Targeted metabolite panel of human male blood plasma, negative ionization

Blood plasma from healthy adult men, collected as controls for a chronic fatigue syndrome study, was extracted with cold methanol/acetonitrile. It was analyzed by a targeted hydrophilic-interaction LC-MS/MS method on a triple quadrupole in negative ion mode. The method covers several hundred predefined metabolites and lipids and uses stable-isotope internal standards.

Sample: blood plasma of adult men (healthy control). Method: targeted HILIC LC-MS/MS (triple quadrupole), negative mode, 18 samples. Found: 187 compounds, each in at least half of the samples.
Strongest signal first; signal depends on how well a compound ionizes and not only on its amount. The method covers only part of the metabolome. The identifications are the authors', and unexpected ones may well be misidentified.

  Lactic acid
  Indoxyl sulfate
  PI 38:4
  Cholesteryl sulfate
  Acetoacetic acid
  Androsterone sulfate
  Taurine
  2-Oxobutanoic acid
  Uric acid
  Glycerol
  Phenylacetylglutamine
  Glycochenodeoxycholic acid
  2-Hydroxy-3-methylbutyric acid
  Hippuric acid
  PI 38:3
  PA 18:1_18:1
  Arginine
  2,3-Dihydroxybenzoic acid
  Threonine
  PI 36:4
  Citrulline
  PI 36:2
  myo-Inositol
  PI 34:1
  Acetic acid
  4-Pyridoxic acid
  SM 18:1;O2/16:1;O
  SM 18:1;O2/16:0
  CL 18:2_18:2_16:1_16:1
  PI 38:5
  PI 36:1
  CL 18:2_18:2_18:2_18:2
  Cystine
  PE O-38:5
  Gluconic acid
  Glucose
  SM 18:1;O2/18:2;O
  Glycocholic acid
  PE O-36:4
  SM 18:1;O2/18:1
  CL 18:2_18:2_18:1_18:1
  Malic acid
  Isocitric acid
  Docosahexaenoic acid
  Xanthine
  Inosine
  Pyruvic acid
  4-Hydroxyphenyllactic acid
  PE 36:2
  PI 40:5
  SM 18:1;O2/18:0;O
  SM 18:1;O2/16:2;O
  CL 18:2_18:2_18:2_18:1
  Benzoic acid
  4-Hydroxybenzoic acid
  SM 18:1;O2/18:1;O
  Phenyllactic acid
  SM 18:1;O2/20:1;O
  SM 18:1;O2/20:2;O
  Hypoxanthine
  Arachidonic acid
  SM 18:1;O2/16:0;O
  PS 18:0_18:1
  SM 18:1;O2/18:0
  SM 18:1;O2/22:2;O
  Uridine
  SM 18:1;O2/20:0;O
  Succinic acid
  Ketoleucine
  SM 18:1;O2/24:2
  PE 36:1
  PE 36:3
  PE 36:4
  Pseudouridine
  SM 18:1;O2/22:1
  PA 18:0_18:1
  Homovanillic acid
  Pantothenic acid
  Malonic acid
  SM 18:1;O2/23:0 or SM 18:1;O2/22:1;O
  Citramalic acid
  Ribose 5-phosphate
  SM 18:1;O2/22:0
  CL 18:2_18:2_18:2_16:1
  Quinolinic acid
  PA 16:0_16:0
  2-Keto-gluconic acid
  SM 18:1;O2/18:2
  4-Hydroxyphenylacetic acid
  N-Acetylaspartic acid
  Taurodeoxycholic acid
  SM 18:1;O2/24:2;O
  13-HODE
  Glyceric acid
  PI 34:2
  PI 34:0
  Carbamoylaspartic acid
  SM 18:1;O2/22:2
  Deoxycholic acid
  Orotic acid
  Octulose monophosphate
  Itaconic acid
  SM 18:1;O2/16:1
  Hydroxyisocaproic acid
  PE 20:4_18:1
  2-Oxoisovaleric acid
  PI 36:0
  Allantoic acid
  Suberic acid
  Methylmalonic acid
  PE O-38:6
  2-Hydroxyglutaric acid
  CL 18:2_18:2_18:2_22:6
  PS 18:0_20:4
  Taurocholic acid
  N-Acetylserine
  SM 18:1;O2/24:1
  SM 18:1;O2/16:2
  Oleic acid
  PE O-40:6
  Dehydroascorbic acid
  PE 34:1
  Aspartic acid
  gamma-Glutamylalanine
  Kynurenic acid
  PI 16:0_16:0
  SM 18:1;O2/24:0
  Guanosine
  PA 16:1_18:1
  2-Oxohexanoic acid
  cis-Aconitic acid
  Methylsuccinic acid
  Linoleic acid
  SM 18:1;O2/22:0;O
  PA 16:0_16:1
  SM 18:1;O2/20:1
  SM 18:1;O2/25:0 or SM 18:1;O2/24:1;O
  Aminoadipic acid
  Isovalerylglycine
  Adipic acid
  3-Methylphenylacetic acid
  SM 18:1;O2/20:0
  CL 18:2_18:1_18:1_20:4
  S1P
  SM 18:1;O2/26:0;O
  EPA
  Citric acid
  Glyceraldehyde 3-phosphate
  PS 36:2
  Oxaloacetic acid
  Gluconolactone
  2-Methylcitric acid
  SM 18:1;O2/24:0;O
  Uracil
  AICAR
  4-Aminobenzoic acid
  Xanthosine
  N-Acetylglutamic acid
  SM 18:1;O2/20:2
  Chenodeoxycholic acid
  PS 36:0
  20-HETE
  SM 18:1;O2/26:0
  SM 18:1;O2/26:1
  CL 18:2_18:2_18:2_20:4
  PE 34:2
  SM 18:1;O2/26:2
  PE 18:0_18:0
  Lipoic acid
  12-HETE
  Hexacosanoic acid
  3-Phosphoglyceric acid
  Pyroglutamic acid
  PA 18:0_16:1
  4-Hydroxyphenylpyruvic acid
  SM 18:1;O2/26:1;O
  Glyoxylic acid
  Glycerol 3-phosphate
  PG 34:1
  2,3-Bisphosphoglyceric acid
  SM 18:1;O2/26:2;O
  PA 16:1_16:1
  PI 32:2
  S-Adenosylhomocysteine
  Deoxyguanosine
  Dehydroepiandrosterone sulfate
  ADP

Lactic acid leads the list, followed by indoxyl sulfate, a gut-microbial tryptophan product cleared by the kidney, and several phosphatidylinositols, which ionize well as anions. Signal in a targeted method depends on each compound's ionization and fragmentation, so rank across different compounds only roughly reflects concentration.